== Cyclin-dependent kinase 15 (CDK15) in Homo sapiens [Q96Q40] ==

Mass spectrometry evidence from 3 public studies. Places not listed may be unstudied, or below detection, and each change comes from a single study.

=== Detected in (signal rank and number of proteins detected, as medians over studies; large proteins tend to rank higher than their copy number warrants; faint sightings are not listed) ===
* temporal lobe — no. 800 of 3800 (1 study)
* occipital cortex — no. 970 of 3800 (1 study)
* parietal cortex — no. 1300 of 3700 (1 study)
* appendix — no. 1200 of 2000 (1 study)
* tonsil — no. 1400 of 2200 (1 study)
* frontal cortex — no. 1800 of 3700 (1 study)
* brain — no. 2100 of 3800 (1 study)

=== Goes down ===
* iPSC-derived endothelial cells (day 21) vs undifferentiated iPSCs — human iPSC-derived endothelial cells vs human induced pluripotent stem cells — quantified only in iPSC (n=3)
* TBXT-inhibiting DARPin D4 vs control DARPin E3_5, both with non-targeting sgRNA — human UM-Chor1 chordoma cells expressing Cas9 — 1.8-fold (n=3)